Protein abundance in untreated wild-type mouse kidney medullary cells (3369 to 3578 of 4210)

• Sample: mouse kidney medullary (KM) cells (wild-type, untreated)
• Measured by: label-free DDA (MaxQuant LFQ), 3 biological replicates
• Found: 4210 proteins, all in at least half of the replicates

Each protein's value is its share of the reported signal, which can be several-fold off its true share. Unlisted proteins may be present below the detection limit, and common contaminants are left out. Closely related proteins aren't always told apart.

Multivesicular body subunit 12A (Mvb12a) [Q78HU3]: 12 ppm; Transmembrane protein 87A (Tmem87a) [Q8BXN9]: 12 ppm; Protein Wiz (Wiz) [O88286]: 12 ppm; Mesothelin (Msln) [Q61468]: 12 ppm; Small ribosomal subunit protein mS37 (Chchd1) [Q9CQA6]: 12 ppm; Dehydrogenase/reductase SDR family member 13 (Dhrs13) [Q5SS80]: 12 ppm; NADH dehydrogenase [ubiquinone] 1 beta subcomplex subunit 5, mitochondrial (Ndufb5) [Q9CQH3]: 12 ppm; KH homology domain-containing protein 4 (Khdc4) [Q3TCX3]: 12 ppm; CD166 antigen (Alcam) [Q61490]: 12 ppm; Leucine-rich repeat-containing protein 1 (Lrrc1) [Q80VQ1]: 12 ppm; WASH complex subunit 3 (Washc3) [Q9CR27]: 12 ppm.
Nuclear transcription factor Y subunit gamma (Nfyc) [P70353]: 12 ppm; StAR-related lipid transfer protein 13 (Stard13) [Q923Q2]: 12 ppm; Coiled-coil domain-containing protein 50 (Ccdc50) [Q810U5]: 12 ppm; U4/U6.U5 small nuclear ribonucleoprotein 27 kDa protein (Snrnp27) [Q8K194]: 12 ppm; Squalene synthase (Fdft1) [P53798]: 12 ppm; Galactocerebrosidase (Galc) [P54818]: 11 ppm; Heat shock 70 kDa protein 13 (Hspa13) [Q8BM72]: 11 ppm; Zinc finger transcription factor Trps1 (Trps1) [Q925H1]: 11 ppm; RNA-binding protein 26 (Rbm26) [Q6NZN0]: 11 ppm; Unconventional prefoldin RPB5 interactor (Uri1) [Q3TLD5]: 11 ppm; Guanine nucleotide-binding protein subunit alpha-11 (Gna11) [P21278]: 11 ppm.
Small ribosomal subunit protein mS33 (Mrps33) [Q9D2R8]: 11 ppm; Ras-related protein Rab-5A (Rab5a) [Q9CQD1]: 11 ppm; Proline-rich AKT1 substrate 1 (Akt1s1) [Q9D1F4]: 11 ppm; Gem (Nuclear organelle) associated protein 4 (Gemin4) [Q6P6L6]: 11 ppm; Oxaloacetate tautomerase Fahd2a, mitochondrial (Fahd2a) [Q3TC72]: 11 ppm; Dynactin subunit 6 (Dctn6) [Q9WUB4]: 11 ppm; PHD and RING finger domain-containing protein 1 (Phrf1) [A6H619]: 11 ppm; RNA demethylase ALKBH5 (Alkbh5) [Q3TSG4]: 11 ppm; Mediator of RNA polymerase II transcription subunit 22 (Med22) [Q62276]: 11 ppm; Nuclear speckle splicing regulatory protein 1 (Nsrp1) [Q5NCR9]: 11 ppm; Carboxypeptidase E (Cpe) [Q00493]: 11 ppm.
Cell surface glycoprotein MUC18 (Mcam) [Q8R2Y2]: 11 ppm; Trafficking protein particle complex 8 (Trappc8) [E9PY51]: 11 ppm; PH-interacting protein (Phip) [Q8VDD9]: 11 ppm; Dolichyl-phosphate beta-glucosyltransferase (Alg5) [Q9DB25]: 11 ppm; Methyl-CpG-binding protein 2 (Mecp2) [Q9Z2D6]: 11 ppm; DNA-directed RNA polymerase I subunit RPA49 (Polr1e) [Q8K202]: 11 ppm; PDZ domain-containing protein 8 (Pdzd8) [B9EJ80]: 11 ppm; Protein Hook homolog 1 (Hook1) [Q8BIL5]: 11 ppm; Carnitine O-acetyltransferase (Crat) [P47934]: 11 ppm; Neutral cholesterol ester hydrolase 1 (Nceh1) [Q8BLF1]: 11 ppm; Crk-like protein (Crkl) [P47941]: 11 ppm.
Mortality factor 4-like protein 2 (Morf4l2) [Q9R0Q4]: 11 ppm; Protein-lysine N-trimethyltransferase SMYD5 (Smyd5) [Q3TYX3]: 11 ppm; Protein PRRC1 (Prrc1) [Q3UPH1]: 11 ppm; Replication termination factor 2 (Rtf2) [Q99K95]: 11 ppm; tRNA (34-2'-O)-methyltransferase regulator WDR6 (Wdr6) [Q99ME2]: 11 ppm; Malignant T-cell-amplified sequence 1 (Mcts1) [Q9DB27]: 11 ppm; Uroporphyrinogen decarboxylase (Urod) [P70697]: 11 ppm; Phospholipid-transporting ATPase IH (Atp11a) [P98197]: 11 ppm; Transmembrane protein 120A (Tmem120a) [Q8C1E7]: 11 ppm; Splicing regulator SDE2 (Sde2) [Q8K1J5]: 11 ppm; KN motif and ankyrin repeat domain-containing protein 2 (Kank2) [Q8BX02]: 11 ppm.
Bis(5'-nucleosyl)-tetraphosphatase [asymmetrical] (Nudt2) [P56380]: 11 ppm; Small ribosomal subunit protein uS17m (Mrps17) [Q9CQE3]: 11 ppm; 1-phosphatidylinositol 4,5-bisphosphate phosphodiesterase delta-3 (Plcd3) [Q8K2J0]: 11 ppm; Protein NEDD1 (Nedd1) [P33215]: 11 ppm; Ubiquitin carboxyl-terminal hydrolase 34 (Usp34) [Q6ZQ93]: 11 ppm; Small ribosomal subunit protein uS15m (Mrps15) [Q9DC71]: 11 ppm; Large ribosomal subunit protein bL32m (Mrpl32) [Q9DCI9]: 11 ppm; Transforming acidic coiled-coil-containing protein 2 (Tacc2) [Q9JJG0]: 11 ppm; Glucosamine-6-phosphate deaminase 1 (Gnpda1) [O88958]: 11 ppm; Protein HTATIP2 (Htatip2) [Q9Z2G9]: 11 ppm; AP-1 complex subunit sigma-1A (Ap1s1) [P61967]: 11 ppm.
Microtubule-associated protein RP/EB family member 2 (Mapre2) [Q8R001]: 11 ppm; Torsin-1A-interacting protein 1 (Tor1aip1) [Q921T2]: 11 ppm; Fermitin family homolog 1 (Fermt1) [P59113]: 11 ppm; Vesicle transport through interaction with t-SNAREs homolog 1B (Vti1b) [O88384]: 11 ppm; U5 small nuclear ribonucleoprotein TSSC4 (Tssc4) [Q9JHE7]: 11 ppm; Syntaxin-3 (Stx3) [Q64704]: 11 ppm; Pentatricopeptide repeat-containing protein 2, mitochondrial (Ptcd2) [Q8R3K3]: 11 ppm; Coiled-coil domain-containing protein 9 (Ccdc9) [Q8VC31]: 11 ppm; SH2/SH3 adapter protein Nck1 (Nck1) [Q99M51]: 11 ppm; Coiled-coil domain-containing protein 127 (Ccdc127) [Q3TC33]: 11 ppm; eEF1A lysine and N-terminal methyltransferase (Mettl13) [Q91YR5]: 11 ppm.
Cytohesin-2 (Cyth2) [P63034]: 11 ppm; Large ribosomal subunit protein uL16m (Mrpl16) [Q99N93]: 11 ppm; Thioredoxin-like protein 4A (Txnl4a) [P83877]: 11 ppm; Sickle tail protein (Skt) [A2AQ25]: 11 ppm; Kinetochore protein Nuf2 (Nuf2) [Q99P69]: 11 ppm; BolA-like protein 3 (Bola3) [Q8CEI1]: 11 ppm; NADH dehydrogenase [ubiquinone] 1 alpha subcomplex subunit 13 (Ndufa13) [Q9ERS2]: 11 ppm; GPN-loop GTPase 3 (Gpn3) [Q9D3W4]: 11 ppm; A disintegrin and metalloproteinase with thrombospondin motifs 1 (Adamts1) [P97857]: 11 ppm; Mitochondrial inner membrane m-AAA protease component AFG3L1 (Afg3l1) [Q920A7]: 11 ppm; Complement C3 (C3) [P01027]: 11 ppm.
Target of rapamycin complex subunit LST8 (Mlst8) [Q9DCJ1]: 11 ppm; Maleylacetoacetate isomerase (Gstz1) [Q9WVL0]: 11 ppm; Nucleolar complex protein 3 homolog (Noc3l) [Q8VI84]: 11 ppm; Splicing factor YJU2 (Yju2) [Q9D6J3]: 11 ppm; Borealin (Cdca8) [Q8BHX3]: 11 ppm; Regulation of nuclear pre-mRNA domain-containing protein 1A (Rprd1a) [Q8VDS4]: 11 ppm; Amyloid beta precursor like protein 2 (Aplp2) [Q06335]: 11 ppm; Fermitin family homolog 2 (Fermt2) [Q8CIB5]: 11 ppm; CDK2-associated and cullin domain-containing protein 1 (Cacul1) [Q8R0X2]: 11 ppm; Phosphomannomutase 1 (Pmm1) [O35621]: 11 ppm; ADP-ribosylation factor-like protein 6-interacting protein 1 (Arl6ip1) [Q9JKW0]: 11 ppm.
Ubiquitin-like domain-containing CTD phosphatase 1 (Ublcp1) [Q8BGR9]: 11 ppm; Rab-like protein 3 (Rabl3) [Q9D4V7]: 11 ppm; 3-phosphoinositide-dependent protein kinase 1 (Pdpk1) [Q9Z2A0]: 10 ppm; Transcription factor 20 (Tcf20) [Q9EPQ8]: 10 ppm; Lipase maturation factor 2 (Lmf2) [Q8C3X8]: 10 ppm; ATPase MORC2A (Morc2a) [Q69ZX6]: 10 ppm; GA-binding protein subunit beta-1 (Gabpb1) [Q00420]: 10 ppm; Mediator of RNA polymerase II transcription subunit 28 (Med28) [Q920D3]: 10 ppm; Ribonuclease P protein subunit p38 (Rpp38) [Q80UU2]: 10 ppm; Ras-related protein Rab-31 (Rab31) [Q921E2]: 10 ppm; Cold-inducible RNA-binding protein (Cirbp) [P60824]: 10 ppm.
ADP-ribose glycohydrolase OARD1 (Oard1) [Q8R5F3]: 10 ppm; Centromere-associated protein E (Cenpe) [Q6RT24]: 10 ppm; ER membrane protein complex subunit 5 (Mmgt1) [Q8K273]: 10 ppm; Phosphoacetylglucosamine mutase (Pgm3) [Q9CYR6]: 10 ppm; Proteasome assembly chaperone 2 (Psmg2) [Q9EST4]: 10 ppm; Mediator of RNA polymerase II transcription subunit 4 (Med4) [Q9CQA5]: 10 ppm; Vacuolar protein sorting-associated protein 41 homolog (Vps41) [Q5KU39]: 10 ppm; Histone chaperone ASF1A (Asf1a) [Q9CQE6]: 10 ppm; 1-phosphatidylinositol 4,5-bisphosphate phosphodiesterase gamma-1 (Plcg1) [Q62077]: 10 ppm; [Pyruvate dehydrogenase (acetyl-transferring)] kinase isozyme 1, mitochondrial (Pdk1) [Q8BFP9]: 10 ppm; Trophoblast glycoprotein (Tpbg) [Q9Z0L0]: 10 ppm.
TOM1-like protein 2 (Tom1l2) [Q5SRX1]: 10 ppm; Vacuolar protein sorting-associated protein 26C (Vps26c) [O35075]: 10 ppm; Rab5 GDP/GTP exchange factor (Rabgef1) [Q9JM13]: 10 ppm; Pre-mRNA cleavage complex 2 protein Pcf11 (Pcf11) [G3X9Z4]: 10 ppm; Prolyl 3-hydroxylase OGFOD1 (Ogfod1) [Q3U0K8]: 10 ppm; Vacuolar protein-sorting-associated protein 25 (Vps25) [Q9CQ80]: 10 ppm; Protein WWC2 (Wwc2) [Q6NXJ0]: 10 ppm; Probable arginine--tRNA ligase, mitochondrial (Rars2) [Q3U186]: 10 ppm; RNA-binding protein 12B-B (Rbm12b2/Rbm12b1) [Q66JV4]: 10 ppm; Leukocyte receptor cluster member 8 homolog (Leng8) [Q8CBY3]: 10 ppm; MAGUK p55 subfamily member 7 (Mpp7) [Q8BVD5]: 10 ppm.
Small kinetochore-associated protein (Knstrn) [Q9D9Z1]: 10 ppm; Maspardin (Spg21) [Q9CQC8]: 10 ppm; ATP-dependent RNA helicase DHX8 (Dhx8) [A2A4P0]: 10 ppm; Golgi-associated plant pathogenesis-related protein 1 (Glipr2) [Q9CYL5]: 10 ppm; RNA-binding protein 42 (Rbm42) [Q91V81]: 10 ppm; Insulin receptor substrate 1 (Irs1) [P35569]: 10 ppm; Protein FAM177A1 (Fam177a1) [Q8BR63]: 10 ppm; Squalene monooxygenase (Sqle) [P52019]: 10 ppm; Transcription intermediary factor 1-alpha (Trim24) [Q64127]: 10 ppm; RRP15-like protein (Rrp15) [Q9CYX7]: 9.9 ppm; PAX3- and PAX7-binding protein 1 (Paxbp1) [P58501]: 9.9 ppm.
Synaptojanin-2-binding protein (Synj2bp) [Q9D6K5]: 9.9 ppm; Plastin-1 (Pls1) [Q3V0K9]: 9.9 ppm; NADPH-dependent 3-demethoxyubiquinone 3-hydroxylase, mitochondrial (Coq7) [P97478]: 9.9 ppm; Protein YIF1B (Yif1b) [Q9CX30]: 9.9 ppm; Delta-1-pyrroline-5-carboxylate dehydrogenase, mitochondrial (Aldh4a1) [Q8CHT0]: 9.9 ppm; Transcription initiation factor TFIID subunit 6 (Taf6) [Q62311]: 9.9 ppm; Armadillo repeat-containing protein 8 (Armc8) [Q9DBR3]: 9.9 ppm; Pogo transposable element with ZNF domain (Pogz) [Q8BZH4]: 9.9 ppm; Exportin-7 (Xpo7) [Q9EPK7]: 9.9 ppm; NAD-dependent protein deacetylase sirtuin-2 (Sirt2) [Q8VDQ8]: 9.9 ppm; Lysosomal acid phosphatase (Acp2) [P24638]: 9.8 ppm.
FAD-dependent oxidoreductase domain-containing protein 1 (Foxred1) [Q3TQB2]: 9.8 ppm; Nuclear distribution protein nudE homolog 1 (Nde1) [Q9CZA6]: 9.8 ppm; Semaphorin-3E (Sema3e) [P70275]: 9.8 ppm; Beta-1,3-glucosyltransferase (B3glct) [Q8BHT6]: 9.8 ppm; RelA-associated inhibitor (Ppp1r13l) [Q5I1X5]: 9.8 ppm; Exocyst complex component 7 (Exoc7) [O35250]: 9.8 ppm; Vacuolar-sorting protein SNF8 (Snf8) [Q9CZ28]: 9.8 ppm; Alpha-N-acetylglucosaminidase (Naglu) [O88325]: 9.8 ppm; Lysosomal thioesterase PPT2 (Ppt2) [O35448]: 9.8 ppm; REST corepressor 1 (Rcor1) [Q8CFE3]: 9.8 ppm; Large ribosomal subunit protein mL51 (Mrpl51) [Q9CPY1]: 9.7 ppm.
Protein transport protein Sec61 subunit gamma (Sec61g) [P60060]: 9.7 ppm; ATP-binding cassette sub-family C member 3 (Abcc3) [B2RX12]: 9.7 ppm; G2/mitotic-specific cyclin-B1 (Ccnb1) [P24860]: 9.7 ppm; Transport and Golgi organization protein 1 homolog (Mia3) [Q8BI84]: 9.7 ppm; Regulator of nonsense transcripts 2 (Upf2) [A2AT37]: 9.7 ppm; Outer kinetochore KNL1 complex subunit KNL1 (Knl1) [Q66JQ7]: 9.7 ppm; Rho GTPase-activating protein 35 (Arhgap35) [Q91YM2]: 9.7 ppm; PAX-interacting protein 1 (Paxip1) [Q6NZQ4]: 9.7 ppm; Grancalcin (Gca) [Q8VC88]: 9.7 ppm; Mediator of RNA polymerase II transcription subunit 20 (Med20) [Q9R0X0]: 9.7 ppm; Leucine zipper transcription factor-like protein 1 (Lztfl1) [Q9JHQ5]: 9.7 ppm.
Tripartite motif-containing protein 3 (Trim3) [Q9R1R2]: 9.7 ppm; Protein FAM76B (Fam76b) [Q80XP8]: 9.7 ppm; WD repeat-containing protein 89 (Wdr89) [Q9D0R9]: 9.7 ppm; Bifunctional methylenetetrahydrofolate dehydrogenase/cyclohydrolase 2, mitochondrial (Mthfd2l) [D3YZG8]: 9.6 ppm; Transcription factor EB (Tfeb) [Q9R210]: 9.6 ppm; Nectin-2 (Nectin2) [P32507]: 9.6 ppm; Glutamyl-tRNA(Gln) amidotransferase subunit B, mitochondrial (Gatb) [Q99JT1]: 9.6 ppm; N-alpha-acetyltransferase 11 (Naa11) [Q3UX61]: 9.6 ppm; COMM domain-containing protein 4 (Commd4) [Q9CQ02]: 9.6 ppm; Erythroferrone (Erfe) [Q6PGN1]: 9.6 ppm; Multiple PDZ domain protein (Mpdz) [Q8VBX6]: 9.6 ppm.
Biogenesis of lysosome-related organelles complex 1 subunit 3 (Bloc1s3) [Q5U5M8]: 9.6 ppm; Striatin-interacting protein 1 (Strip1) [Q8C079]: 9.6 ppm; Protein PAT1 homolog 1 (Patl1) [Q3TC46]: 9.6 ppm; RNA-binding protein 28 (Rbm28) [Q8CGC6]: 9.6 ppm; Cartilage-associated protein (Crtap) [Q9CYD3]: 9.6 ppm; Death domain-associated protein 6 (Daxx) [O35613]: 9.5 ppm; Calcium load-activated calcium channel (Tmco1) [Q921L3]: 9.5 ppm; Echinoderm microtubule-associated protein-like 3 (Eml3) [Q8VC03]: 9.5 ppm; Torsin-1A (Tor1a) [Q9ER39]: 9.5 ppm; Chromosome transmission fidelity protein 18 homolog (Chtf18) [Q8BIW9]: 9.5 ppm; RWD domain-containing protein 1 (Rwdd1) [Q9CQK7]: 9.5 ppm.
Golgi membrane protein 1 (Golm1) [Q91XA2]: 9.4 ppm; Mitochondrial assembly of ribosomal large subunit protein 1 (Malsu1) [Q9CWV0]: 9.4 ppm; CCR4-NOT transcription complex subunit 11 (Cnot11) [Q9CWN7]: 9.4 ppm; Ubiquitin conjugation factor E4 A (Ube4a) [E9Q735]: 9.4 ppm; Receptor-interacting serine/threonine-protein kinase 1 (Ripk1) [Q60855]: 9.4 ppm; UPF0598 protein C8orf82 homolog (Q8VE95): 9.4 ppm; Carnitine O-palmitoyltransferase 1, liver isoform (Cpt1a) [P97742]: 9.3 ppm; Multiple coagulation factor deficiency protein 2 homolog (Mcfd2) [Q8K5B2]: 9.3 ppm; Maestro heat-like repeat-containing protein family member 1 (Mroh1) [E0CZ22]: 9.3 ppm; ER membrane protein complex subunit 4 (Emc4) [Q9CZX9]: 9.3 ppm; Protein numb homolog (Numb) [Q9QZS3]: 9.3 ppm.
Merlin (Nf2) [P46662]: 9.3 ppm.